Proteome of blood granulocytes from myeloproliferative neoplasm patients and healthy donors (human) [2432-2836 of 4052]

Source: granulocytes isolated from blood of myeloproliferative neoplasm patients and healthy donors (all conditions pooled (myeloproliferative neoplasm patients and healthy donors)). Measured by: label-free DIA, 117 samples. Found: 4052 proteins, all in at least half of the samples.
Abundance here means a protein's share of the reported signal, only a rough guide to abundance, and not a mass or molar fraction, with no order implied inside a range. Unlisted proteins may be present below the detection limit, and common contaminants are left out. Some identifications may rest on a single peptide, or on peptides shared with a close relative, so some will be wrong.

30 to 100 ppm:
A1BG – Alpha-1B-glycoprotein [P04217]
ABCB10 – ATP-binding cassette sub-family B member 10, mitochondrial [Q9NRK6]
ACOT11 – Acyl-coenzyme A thioesterase 11 [Q8WXI4]
ACSS2 – Acetyl-coenzyme A synthetase, cytoplasmic [Q9NR19]
ADAP1 – Arf-GAP with dual PH domain-containing protein 1 [O75689]
AFG3L2 – Mitochondrial inner membrane m-AAA protease component AFG3L2 [Q9Y4W6]
AGA – N(4)-(beta-N-acetylglucosaminyl)-L-asparaginase [P20933]
AGFG1 – Arf-GAP domain and FG repeat-containing protein 1 [P52594]
AHCYL1 – S-adenosylhomocysteine hydrolase-like protein 1 [O43865]
AIMP2 – Aminoacyl tRNA synthase complex-interacting multifunctional protein 2 [Q13155]
AIP – AH receptor-interacting protein [O00170]
AKAP13 – A-kinase anchor protein 13 [Q12802]
ALDH1A1 – Aldehyde dehydrogenase 1A1 [P00352]
ALG3 – Dol-P-Man:Man(5)GlcNAc(2)-PP-Dol alpha-1,3-mannosyltransferase [Q92685]
AOC1 – Diamine oxidase [copper-containing] [P19801]
APCS – Serum amyloid P-component [P02743]
APIP – Methylthioribulose-1-phosphate dehydratase [Q96GX9]
APOD – Apolipoprotein D [P05090]
AQP1 – Aquaporin-1 [P29972]
ARAF – Serine/threonine-protein kinase A-Raf [P10398]
ARAP3 – Arf-GAP with Rho-GAP domain, ANK repeat and PH domain-containing protein 3 [Q8WWN8]
ARFGEF2 – Brefeldin A-inhibited guanine nucleotide-exchange protein 2 [Q9Y6D5]
ARHGAP26 – Rho GTPase-activating protein 26 [Q9UNA1]
ARHGEF7 – Rho guanine nucleotide exchange factor 7 [Q14155]
ARMC10 – Armadillo repeat-containing protein 10 [Q8N2F6]
ARMC8 – Armadillo repeat-containing protein 8 [Q8IUR7]
ATAD3A – ATPase family AAA domain-containing protein 3A [Q9NVI7]
ATAD3B – ATPase family AAA domain-containing protein 3B [Q5T9A4]
ATP2B4 – Plasma membrane calcium-transporting ATPase 4 [P23634]
ATP6V0A1 – V-type proton ATPase 116 kDa subunit a 1 [Q93050]
ATP8B4 – Probable phospholipid-transporting ATPase IM [Q8TF62]
BAZ1A – Bromodomain adjacent to zinc finger domain protein 1A [Q9NRL2]
BCAS2 – Pre-mRNA-splicing factor SPF27 [O75934]
BICD2 – Protein bicaudal D homolog 2 [Q8TD16]
BLOC1S6 – Biogenesis of lysosome-related organelles complex 1 subunit 6 [Q9UL45]
BORCS5 – BLOC-1-related complex subunit 5 [Q969J3]
BRK1 – Protein BRICK1 [Q8WUW1]
C1RL – Complement C1r subcomponent-like protein [Q9NZP8]
C2CD5 – C2 domain-containing protein 5 [Q86YS7]
C5orf51
C9orf64
CAMK1D – Calcium/calmodulin-dependent protein kinase type 1D [Q8IU85]
CARD8 – Caspase recruitment domain-containing protein 8 [Q9Y2G2]
CARM1 – Histone-arginine methyltransferase CARM1 [Q86X55]
CARS2 – Probable cysteine--tRNA ligase, mitochondrial [Q9HA77]
CASP4 – Caspase-4 [P49662]
CAVIN2 – Caveolae-associated protein 2 [O95810]
CCNDBP1 – Cyclin-D1-binding protein 1 [O95273]
CD46 – Membrane cofactor protein [P15529]
CD68 – Macrosialin [P34810]
CD82 – CD82 antigen [P27701]
CDC40 – Pre-mRNA-processing factor 17 [O60508]
CDK5RAP3 – CDK5 regulatory subunit-associated protein 3 [Q96JB5]
CDS2 – Phosphatidate cytidylyltransferase 2 [O95674]
CEMIP2 – Cell surface hyaluronidase CEMIP2 [Q9UHN6]
CERS2 – Ceramide synthase 2 [Q96G23]
CERT1 – Ceramide transfer protein [Q9Y5P4]
CETN2 – Centrin-2 [P41208]
CFAP20 – Cilia- and flagella-associated protein 20 [Q9Y6A4]
CGGBP1 – CGG triplet repeat-binding protein 1 [Q9UFW8]
CHAMP1 – Chromosome alignment-maintaining phosphoprotein 1 [Q96JM3]
CHD4 – Chromodomain-helicase-DNA-binding protein 4 [Q14839]
CHID1 – Chitinase domain-containing protein 1 [Q9BWS9]
CHMP2B – Charged multivesicular body protein 2b [Q9UQN3]
CHUK – Inhibitor of nuclear factor kappa-B kinase subunit alpha [O15111]
CIAO1 – Probable cytosolic iron-sulfur protein assembly protein CIAO1 [O76071]
CLEC4E – C-type lectin domain family 4 member E [Q9ULY5]
CLIC4 – Chloride intracellular channel protein 4 [Q9Y696]
CLTB – Clathrin light chain B [P09497]
COMMD10 – COMM domain-containing protein 10 [Q9Y6G5]
COPS7B – COP9 signalosome complex subunit 7b [Q9H9Q2]
CPSF1 – Cleavage and polyadenylation specificity factor subunit 1 [Q10570]
CPSF6 – Cleavage and polyadenylation specificity factor subunit 6 [Q16630]
CPTP – Ceramide-1-phosphate transfer protein [Q5TA50]
CRISPLD2 – Cysteine-rich secretory protein LCCL domain-containing 2 [Q9H0B8]
CRNKL1 – Crooked neck-like protein 1 [Q9BZJ0]
CUL4A – Cullin-4A [Q13619]
CYBRD1 – Plasma membrane ascorbate-dependent reductase CYBRD1 [Q53TN4]
DAGLB – Diacylglycerol lipase-beta [Q8NCG7]
DCTD – Deoxycytidylate deaminase [P32321]
DCTPP1 – dCTP pyrophosphatase 1 [Q9H773]
DDX5 – Probable ATP-dependent RNA helicase DDX5 [P17844]
DDX58
DEGS1 – Sphingolipid delta(4)-desaturase DES1 [O15121]
DENND4A – C-myc promoter-binding protein [Q7Z401]
DERL1 – Derlin-1 [Q9BUN8]
DHRS1 – Dehydrogenase/reductase SDR family member 1 [Q96LJ7]
DHRS7B – Dehydrogenase/reductase SDR family member 7B [Q6IAN0]
DNAJC7 – DnaJ homolog subfamily C member 7 [Q99615]
DNPEP – Aspartyl aminopeptidase [Q9ULA0]
DOCK10 – Dedicator of cytokinesis protein 10 [Q96BY6]
DRAP1 – Dr1-associated corepressor [Q14919]
DSP – Desmoplakin [P15924]
DUSP3 – Dual specificity protein phosphatase 3 [P51452]
ECHS1 – Enoyl-CoA hydratase, mitochondrial [P30084]
EFTUD2 – 116 kDa U5 small nuclear ribonucleoprotein component [Q15029]
EIF1AX – Eukaryotic translation initiation factor 1A, X-chromosomal [P47813]
EIF2B1 – Translation initiation factor eIF2B subunit alpha [Q14232]
EIF3G – Eukaryotic translation initiation factor 3 subunit G [O75821]
EIF3J – Eukaryotic translation initiation factor 3 subunit J [O75822]
EIF4A2 – Eukaryotic initiation factor 4A-II [Q14240]
EIF4G3 – Eukaryotic translation initiation factor 4 gamma 3 [O43432]
EIF4H – Eukaryotic translation initiation factor 4H [Q15056]
EIPR1 – EARP and GARP complex-interacting protein 1 [Q53HC9]
ELP1 – Elongator complex protein 1 [O95163]
EMB – Embigin [Q6PCB8]
EMC1 – ER membrane protein complex subunit 1 [Q8N766]
EMC2 – ER membrane protein complex subunit 2 [Q15006]
EMC3 – ER membrane protein complex subunit 3 [Q9P0I2]
EMD – Emerin [P50402]
ENDOD1 – Endonuclease domain-containing 1 protein [O94919]
ERGIC1 – Endoplasmic reticulum-Golgi intermediate compartment protein 1 [Q969X5]
ERGIC3 – Endoplasmic reticulum-Golgi intermediate compartment protein 3 [Q9Y282]
ERMP1 – Endoplasmic reticulum metallopeptidase 1 [Q7Z2K6]
EXOC5 – Exocyst complex component 5 [O00471]
EXOSC4 – Exosome complex component RRP41 [Q9NPD3]
F13A1 – Coagulation factor XIII A chain [P00488]
FAF2 – FAS-associated factor 2 [Q96CS3]
FBP2 – Fructose-1,6-bisphosphatase isozyme 2 [O00757]
FCGR3B – Low affinity immunoglobulin gamma Fc region receptor III-B [O75015]
FGD4 – FYVE, RhoGEF and PH domain-containing protein 4 [Q96M96]
FKBP2 – Peptidyl-prolyl cis-trans isomerase FKBP2 [P26885]
FNBP1 – Formin-binding protein 1 [Q96RU3]
GABPA – GA-binding protein alpha chain [Q06546]
GALT – Galactose-1-phosphate uridylyltransferase [P07902]
GCDH – Glutaryl-CoA dehydrogenase, mitochondrial [Q92947]
GFM1 – Elongation factor G, mitochondrial [Q96RP9]
GGT1 – Glutathione hydrolase 1 proenzyme [P19440]
GLRX3 – Glutaredoxin-3 [O76003]
GMPR – GMP reductase 1 [P36959]
GNG10 – Guanine nucleotide-binding protein G(I)/G(S)/G(O) subunit gamma-10 [P50151]
GP1BA – Platelet glycoprotein Ib alpha chain [P07359]
GP9 – Platelet glycoprotein IX [P14770]
GPR84 – G-protein coupled receptor 84 [Q9NQS5]
GSK3B – Glycogen synthase kinase-3 beta [P49841]
GSTM1 – Glutathione S-transferase Mu 1 [P09488]
HDAC6 – Protein deacetylase HDAC6 [Q9UBN7]
HDHD5 – Haloacid dehalogenase-like hydrolase domain-containing 5 [Q9BXW7]
HDLBP – Vigilin [Q00341]
HECTD3 – E3 ubiquitin-protein ligase HECTD3 [Q5T447]
HIBCH – 3-hydroxyisobutyryl-CoA hydrolase, mitochondrial [Q6NVY1]
HIKESHI – Protein Hikeshi [Q53FT3]
HMGCL – Hydroxymethylglutaryl-CoA lyase, mitochondrial [P35914]
HNRNPA0 – Heterogeneous nuclear ribonucleoprotein A0 [Q13151]
HNRNPDL – Heterogeneous nuclear ribonucleoprotein D-like [O14979]
HSH2D – Hematopoietic SH2 domain-containing protein [Q96JZ2]
HSPA4L – Heat shock 70 kDa protein 4L [O95757]
HTT – Huntingtin [P42858]
HVCN1 – Voltage-gated hydrogen channel 1 [Q96D96]
IAH1 – Isoamyl acetate-hydrolyzing esterase 1 homolog [Q2TAA2]
IDH3B – Isocitrate dehydrogenase [NAD] subunit beta, mitochondrial [O43837]
IFIT2 – Interferon-induced protein with tetratricopeptide repeats 2 [P09913]
IGHG4 – Immunoglobulin heavy constant gamma 4 [P01861]
IL1RAP – Interleukin-1 receptor accessory protein [Q9NPH3]
IL1RN – Interleukin-1 receptor antagonist protein [P18510]
ILVBL – 2-hydroxyacyl-CoA lyase 2 [A1L0T0]
INPP1 – Inositol polyphosphate 1-phosphatase [P49441]
INPPL1 – Phosphatidylinositol 3,4,5-trisphosphate 5-phosphatase 2 [O15357]
INTS1 – Integrator complex subunit 1 [Q8N201]
ISG15 – Ubiquitin-like protein ISG15 [P05161]
ITGA9 – Integrin alpha-9 [Q13797]
ITIH1 – Inter-alpha-trypsin inhibitor heavy chain H1 [P19827]
IVNS1ABP – Influenza virus NS1A-binding protein [Q9Y6Y0]
KDM3B – Lysine-specific demethylase 3B [Q7LBC6]
KIAA0513 – Uncharacterized protein KIAA0513 [O60268]
KIAA0930 – Uncharacterized protein KIAA0930 [Q6ICG6]
KIAA2013 – Uncharacterized protein KIAA2013 [Q8IYS2]
KIF1B – Kinesin-like protein KIF1B [O60333]
KLC1 – Kinesin light chain 1 [Q07866]
KYAT3 – Kynurenine--oxoglutarate transaminase 3 [Q6YP21]
LACTB – Serine beta-lactamase-like protein LACTB, mitochondrial [P83111]
LACTB2 – Endoribonuclease LACTB2 [Q53H82]
LAT2 – Linker for activation of T-cells family member 2 [Q9GZY6]
LCLAT1 – Lysocardiolipin acyltransferase 1 [Q6UWP7]
LEMD2 – LEM domain-containing protein 2 [Q8NC56]
LGALS12 – Galectin-12 [Q96DT0]
LIG4 – DNA ligase 4 [P49917]
LILRA3 – Leukocyte immunoglobulin-like receptor subfamily A member 3 [Q8N6C8]
LILRA5 – Leukocyte immunoglobulin-like receptor subfamily A member 5 [A6NI73]
LIMD2 – LIM domain-containing protein 2 [Q9BT23]
LIMK2 – LIM domain kinase 2 [P53671]
LIMS1 – LIM and senescent cell antigen-like-containing domain protein 1 [P48059]
LIPE – Hormone-sensitive lipase [Q05469]
LPCAT1 – Lysophosphatidylcholine acyltransferase 1 [Q8NF37]
LPCAT3 – Lysophospholipid acyltransferase 5 [Q6P1A2]
LRBA – Lipopolysaccharide-responsive and beige-like anchor protein [P50851]
LRPPRC – Leucine-rich PPR motif-containing protein, mitochondrial [P42704]
LRRC40 – Leucine-rich repeat-containing protein 40 [Q9H9A6]
MAD1L1 – Mitotic spindle assembly checkpoint protein MAD1 [Q9Y6D9]
MAD2L1 – Mitotic spindle assembly checkpoint protein MAD2A [Q13257]
MAPRE2 – Microtubule-associated protein RP/EB family member 2 [Q15555]
MARCHF5 – E3 ubiquitin-protein ligase MARCHF5 [Q9NX47]
MAU2 – MAU2 chromatid cohesion factor homolog [Q9Y6X3]
MAVS – Mitochondrial antiviral-signaling protein [Q7Z434]
MCM4 – DNA replication licensing factor MCM4 [P33991]
MCMBP – Mini-chromosome maintenance complex-binding protein [Q9BTE3]
MEAK7 – MTOR-associated protein MEAK7 [Q6P9B6]
MECP2 – Methyl-CpG-binding protein 2 [P51608]
METAP1 – Methionine aminopeptidase 1 [P53582]
METAP2 – Methionine aminopeptidase 2 [P50579]
METTL9 – Protein-L-histidine N-pros-methyltransferase [Q9H1A3]
MGAT2 – Alpha-1,6-mannosyl-glycoprotein 2-beta-N-acetylglucosaminyltransferase [Q10469]
MICU1 – Calcium uptake protein 1, mitochondrial [Q9BPX6]
MMRN1 – Multimerin-1 [Q13201]
MOB4 – MOB-like protein phocein [Q9Y3A3]
MON1B – Vacuolar fusion protein MON1 homolog B [Q7L1V2]
MPI – Mannose-6-phosphate isomerase [P34949]
MRPL12 – Large ribosomal subunit protein bL12m [P52815]
MRPS36
MTARC1 – Mitochondrial amidoxime-reducing component 1 [Q5VT66]
MTMR14 – Phosphatidylinositol-3,5-bisphosphate 3-phosphatase MTMR14 [Q8NCE2]
MTMR6 – Phosphatidylinositol-3,5-bisphosphate 3-phosphatase MTMR6 [Q9Y217]
MTREX – Exosome RNA helicase MTR4 [P42285]
MYCBP – c-Myc-binding protein [Q99417]
NACA
NAPG – Gamma-soluble NSF attachment protein [Q99747]
NBN – Nibrin [O60934]
NCLN – BOS complex subunit NCLN [Q969V3]
NDRG1 – Protein NDRG1 [Q92597]
NDUFA8 – NADH dehydrogenase [ubiquinone] 1 alpha subcomplex subunit 8 [P51970]
NDUFAB1 – Acyl carrier protein, mitochondrial [O14561]
NELFB – Negative elongation factor B [Q8WX92]
NELFCD – Negative elongation factor C/D [Q8IXH7]
NFYC – Nuclear transcription factor Y subunit gamma [Q13952]
NOP56 – Nucleolar protein 56 [O00567]
NOP58 – Nucleolar protein 58 [Q9Y2X3]
NPC1 – NPC intracellular cholesterol transporter 1 [O15118]
NPEPL1 – Probable aminopeptidase NPEPL1 [Q8NDH3]
NUDT16L1 – Tudor-interacting repair regulator protein [Q9BRJ7]
NUP107 – Nuclear pore complex protein Nup107 [P57740]
NUP160 – Nuclear pore complex protein Nup160 [Q12769]
NUP43 – Nucleoporin Nup43 [Q8NFH3]
NUP98 – Nuclear pore complex protein Nup98-Nup96 [P52948]
OPLAH – 5-oxoprolinase [O14841]
OSBPL2 – Oxysterol-binding protein-related protein 2 [Q9H1P3]
OSBPL9 – Oxysterol-binding protein-related protein 9 [Q96SU4]
OSTC – Oligosaccharyltransferase complex subunit OSTC [Q9NRP0]
OXER1 – Oxoeicosanoid receptor 1 [Q8TDS5]
PAK1 – Serine/threonine-protein kinase PAK 1 [Q13153]
PANK4 – 4'-phosphopantetheine phosphatase [Q9NVE7]
PARP14 – Protein mono-ADP-ribosyltransferase PARP14 [Q460N5]
PCYOX1L – Prenylcysteine oxidase 1-like [Q8NBM8]
PCYT2 – Ethanolamine-phosphate cytidylyltransferase [Q99447]
PDE6D – Retinal rod rhodopsin-sensitive cGMP 3',5'-cyclic phosphodiesterase subunit delta [O43924]
PDIA5 – Protein disulfide-isomerase A5 [Q14554]
PDLIM2 – PDZ and LIM domain protein 2 [Q96JY6]
PDPK1 – 3-phosphoinositide-dependent protein kinase 1 [O15530]
PDS5A – Sister chromatid cohesion protein PDS5 homolog A [Q29RF7]
PECR – Peroxisomal trans-2-enoyl-CoA reductase [Q9BY49]
PELO – Protein pelota homolog [Q9BRX2]
PELP1 – Proline-, glutamic acid- and leucine-rich protein 1 [Q8IZL8]
PFKM – ATP-dependent 6-phosphofructokinase, muscle type [P08237]
PGM3 – Phosphoacetylglucosamine mutase [O95394]
PIN4 – Peptidyl-prolyl cis-trans isomerase NIMA-interacting 4 [Q9Y237]
PIP4K2C – Phosphatidylinositol 5-phosphate 4-kinase type-2 gamma [Q8TBX8]
PIP4P1 – Type 1 phosphatidylinositol 4,5-bisphosphate 4-phosphatase [Q86T03]
PLBD2 – Putative phospholipase B-like 2 [Q8NHP8]
PLD1 – Phospholipase D1 [Q13393]
PLD4 – 5'-3' exonuclease PLD4 [Q96BZ4]
PLXNC1 – Plexin-C1 [O60486]
PNN – Pinin [Q9H307]
POLR2A – DNA-directed RNA polymerase II subunit RPB1 [P24928]
POLR2H – DNA-directed RNA polymerases I, II, and III subunit RPABC3 [P52434]
PPM1G – Protein phosphatase 1G [O15355]
PPP1R9B – Neurabin-2 [Q96SB3]
PPP6R3 – Serine/threonine-protein phosphatase 6 regulatory subunit 3 [Q5H9R7]
PPT1 – Palmitoyl-protein thioesterase 1 [P50897]
PPWD1 – Peptidylprolyl isomerase domain and WD repeat-containing protein 1 [Q96BP3]
PRAF2 – PRA1 family protein 2 [O60831]
PRKACB – cAMP-dependent protein kinase catalytic subunit beta [P22694]
PRMT1 – Protein arginine N-methyltransferase 1 [Q99873]
PRRC1 – Protein PRRC1 [Q96M27]
PRUNE1 – Exopolyphosphatase PRUNE1 [Q86TP1]
PSMD10 – 26S proteasome non-ATPase regulatory subunit 10 [O75832]
PTER – N-acetyltaurine hydrolase [Q96BW5]
PTPN9 – Tyrosine-protein phosphatase non-receptor type 9 [P43378]
PTTG1IP – Pituitary tumor-transforming gene 1 protein-interacting protein [P53801]
PURA – Transcriptional activator protein Pur-alpha [Q00577]
PUS1 – Pseudouridylate synthase 1 homolog [Q9Y606]
PXK – PX domain-containing protein kinase-like protein [Q7Z7A4]
RAB22A – Ras-related protein Rab-22A [Q9UL26]
RAB33B – Ras-related protein Rab-33B [Q9H082]
RAB35 – Ras-related protein Rab-35 [Q15286]
RAB4A – Ras-related protein Rab-4A [P20338]
RABGGTA – Geranylgeranyl transferase type-2 subunit alpha [Q92696]
RAE1 – mRNA export factor RAE1 [P78406]
RANBP2 – E3 SUMO-protein ligase RanBP2 [P49792]
RAPGEF2 – Rap guanine nucleotide exchange factor 2 [Q9Y4G8]
RASA2 – Ras GTPase-activating protein 2 [Q15283]
RBM22 – Pre-mRNA-splicing factor RBM22 [Q9NW64]
RBPJ – Recombining binding protein suppressor of hairless [Q06330]
RDH11 – Retinol dehydrogenase 11 [Q8TC12]
RDH14 – Retinol dehydrogenase 14 [Q9HBH5]
REL – Proto-oncogene c-Rel [Q04864]
RETREG3 – Reticulophagy regulator 3 [Q86VR2]
RFC4 – Replication factor C subunit 4 [P35249]
RFC5 – Replication factor C subunit 5 [P40937]
RIPK3 – Receptor-interacting serine/threonine-protein kinase 3 [Q9Y572]
RPL17 – Large ribosomal subunit protein uL22 [P18621]
RPL23 – Large ribosomal subunit protein uL14 [P62829]
RPL8 – Large ribosomal subunit protein uL2 [P62917]
RPS15 – Small ribosomal subunit protein uS19 [P62841]
RPS6KA1 – Ribosomal protein S6 kinase alpha-1 [Q15418]
RPS6KA5 – Ribosomal protein S6 kinase alpha-5 [O75582]
RRAGC – Ras-related GTP-binding protein C [Q9HB90]
SAFB – Scaffold attachment factor B1 [Q15424]
SAR1A – Small COPII coat GTPase SAR1A [Q9NR31]
SART3 – Spliceosome associated factor 3, U4/U6 recycling protein [Q15020]
SCRN1 – Secernin-1 [Q12765]
SCRN2 – Secernin-2 [Q96FV2]
SDF4 – 45 kDa calcium-binding protein [Q9BRK5]
SDHD – Succinate dehydrogenase [ubiquinone] cytochrome b small subunit, mitochondrial [O14521]
SEC62 – Translocation protein SEC62 [Q99442]
SEH1L – Nucleoporin SEH1 [Q96EE3]
SEMA4B – Semaphorin-4B [Q9NPR2]
SEPHS2 – Selenide, water dikinase 2 [Q99611]
SEPTIN6 – Septin-6 [Q14141]
SERINC1 – Serine incorporator 1 [Q9NRX5]
SGK3 – Serine/threonine-protein kinase Sgk3 [Q96BR1]
SGPL1 – Sphingosine-1-phosphate lyase 1 [O95470]
SGSH – N-sulphoglucosamine sulphohydrolase [P51688]
SH3GLB2 – Endophilin-B2 [Q9NR46]
SIGLEC14 – Sialic acid-binding Ig-like lectin 14 [Q08ET2]
SIN3A – Paired amphipathic helix protein Sin3a [Q96ST3]
SIRT2 – NAD-dependent protein deacetylase sirtuin-2 [Q8IXJ6]
SKIV2L
SLC25A35 – Solute carrier family 25 member 35 [Q3KQZ1]
SLC2A5 – Solute carrier family 2, facilitated glucose transporter member 5 [P22732]
SLC31A1 – High affinity copper uptake protein 1 [O15431]
SMARCA5 – SWI/SNF-related matrix-associated actin-dependent regulator of chromatin subfamily A member 5 [O60264]
SMARCC2 – SWI/SNF complex subunit SMARCC2 [Q8TAQ2]
SMNDC1 – Survival of motor neuron-related-splicing factor 30 [O75940]
SNCA – Alpha-synuclein [P37840]
SON – Protein SON [P18583]
SOS2 – Son of sevenless homolog 2 [Q07890]
SP110 – Sp110 nuclear body protein [Q9HB58]
SPNS3 – Protein spinster homolog 3 [Q6ZMD2]
SRP19 – Signal recognition particle 19 kDa protein [P09132]
SRP72 – Signal recognition particle subunit SRP72 [O76094]
SRRM1 – Serine/arginine repetitive matrix protein 1 [Q8IYB3]
STAM – Signal transducing adapter molecule 1 [Q92783]
STAT5A – Signal transducer and activator of transcription 5A [P42229]
STK38L – Serine/threonine-protein kinase 38-like [Q9Y2H1]
STX12 – Syntaxin-12 [Q86Y82]
SUPT6H – Transcription elongation factor SPT6 [Q7KZ85]
SYMPK – Symplekin [Q92797]
TADA2B – Transcriptional adapter 2-beta [Q86TJ2]
TAPBPL – Tapasin-related protein [Q9BX59]
TGM2 – Protein-glutamine gamma-glutamyltransferase 2 [P21980]
THOP1 – Thimet oligopeptidase [P52888]
THRAP3 – Thyroid hormone receptor-associated protein 3 [Q9Y2W1]
TIAL1 – Nucleolysin TIAR [Q01085]
TK2 – Thymidine kinase 2, mitochondrial [O00142]
TM9SF4 – Transmembrane 9 superfamily member 4 [Q92544]
TMCC3 – Transmembrane and coiled-coil domain protein 3 [Q9ULS5]
TMED3 – Transmembrane emp24 domain-containing protein 3 [Q9Y3Q3]
TMEM14C – Transmembrane protein 14C [Q9P0S9]
TMEM192 – Transmembrane protein 192 [Q8IY95]
TMEM214 – Transmembrane protein 214 [Q6NUQ4]
TMEM97 – Sigma intracellular receptor 2 [Q5BJF2]
TMOD1 – Tropomodulin-1 [P28289]
TMUB1 – Transmembrane and ubiquitin-like domain-containing protein 1 [Q9BVT8]
TOR2A
TPM1 – Tropomyosin alpha-1 chain [P09493]
TPR – Nucleoprotein TPR [P12270]
TRAF3IP3 – TRAF3-interacting JNK-activating modulator [Q9Y228]
TRAM1 – Translocating chain-associated membrane protein 1 [Q15629]
TRAPPC11 – Trafficking protein particle complex subunit 11 [Q7Z392]
TRAPPC12 – Trafficking protein particle complex subunit 12 [Q8WVT3]
TRAPPC9 – Trafficking protein particle complex subunit 9 [Q96Q05]
TRPV2 – Transient receptor potential cation channel subfamily V member 2 [Q9Y5S1]
TRRAP – Transformation/transcription domain-associated protein [Q9Y4A5]
TSTD1 – Thiosulfate:glutathione sulfurtransferase [Q8NFU3]
TXNIP – Thioredoxin-interacting protein [Q9H3M7]
TYROBP – TYRO protein tyrosine kinase-binding protein [O43914]
UBE2R2 – Ubiquitin-conjugating enzyme E2 R2 [Q712K3]
UBE3C – Ubiquitin-protein ligase E3C [Q15386]
UBQLN1 – Ubiquilin-1 [Q9UMX0]
UFL1 – E3 UFM1-protein ligase 1 [O94874]
UPP1 – Uridine phosphorylase 1 [Q16831]
UQCRB – Cytochrome b-c1 complex subunit 7 [P14927]
USP24 – Ubiquitin carboxyl-terminal hydrolase 24 [Q9UPU5]
UVRAG – UV radiation resistance-associated gene protein [Q9P2Y5]
VIRMA – Protein virilizer homolog [Q69YN4]
VPS13A – Intermembrane lipid transfer protein VPS13A [Q96RL7]
VPS28 – Vacuolar protein sorting-associated protein 28 homolog [Q9UK41]
VPS36 – Vacuolar protein-sorting-associated protein 36 [Q86VN1]
VPS52 – Vacuolar protein sorting-associated protein 52 homolog [Q8N1B4]
VPS53 – Vacuolar protein sorting-associated protein 53 homolog [Q5VIR6]
VSTM1 – V-set and transmembrane domain-containing protein 1 [Q6UX27]
VWF – von Willebrand factor [P04275]
WDFY4 – WD repeat- and FYVE domain-containing protein 4 [Q6ZS81]
WDR11 – WD repeat-containing protein 11 [Q9BZH6]
WDR26 – WD repeat-containing protein 26 [Q9H7D7]
WDR5 – WD repeat-containing protein 5 [P61964]
XPO4 – Exportin-4 [Q9C0E2]
YARS2 – Tyrosine--tRNA ligase, mitochondrial [Q9Y2Z4]
YIPF5 – Protein YIPF5 [Q969M3]
ZBED1 – E3 SUMO-protein ligase ZBED1 [O96006]
ZC3HAV1 – Zinc finger CCCH-type antiviral protein 1 [Q7Z2W4]
ZDHHC3 – Palmitoyltransferase ZDHHC3 [Q9NYG2]
ZFYVE16 – Zinc finger FYVE domain-containing protein 16 [Q7Z3T8]
ZNFX1 – NFX1-type zinc finger-containing protein 1 [Q9P2E3]
ZW10 – Centromere/kinetochore protein zw10 homolog [O43264]
ZZEF1 – Zinc finger ZZ-type and EF-hand domain-containing protein 1 [O43149]